## C09F9.2 (EGF-like domain-containing protein), Caenorhabditis elegans [O62055]

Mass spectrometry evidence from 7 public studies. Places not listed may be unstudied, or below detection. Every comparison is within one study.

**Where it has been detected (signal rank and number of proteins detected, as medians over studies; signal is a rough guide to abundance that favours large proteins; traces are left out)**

larva — rank 1400 of 3300 (1 study)
whole animal — rank 3100 of 6000 (1 study)
young adult — rank 3300 of 5200 (2 studies, 2900 to 3700)
whole organism — rank 3300 of 5200 (2 studies, 3200 to 3400)

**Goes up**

L3 larvae (exiting dauer) vs dauer larvae, in whole daf-2(e1370) mutant Caenorhabditis elegans larvae: quantified only in L3 larva (n=3)
ufd-3 mutant vs wild type, in whole Caenorhabditis elegans worms: 4× (n=3)

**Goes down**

UV-B (60 mJ/cm2, 6 h) vs mock treatment, in whole L1 larvae of Caenorhabditis elegans (wild type N2): 41× (n=5)
UV-B (60 mJ/cm2, 6 h) vs mock treatment, in whole L1 larvae of Caenorhabditis elegans lin-52(n771) mutants: 120× (n=5)
cisplatin (300 ug/ml, 6 h) vs untreated, in 1-day-old adult Caenorhabditis elegans wild-type worms: 2.8× (n=4)
cisplatin (300 ug/ml, 6 h) vs untreated, in sek-1 mutants, in 1-day-old adult Caenorhabditis elegans sek-1 mutant worms: 1.3× (n=4)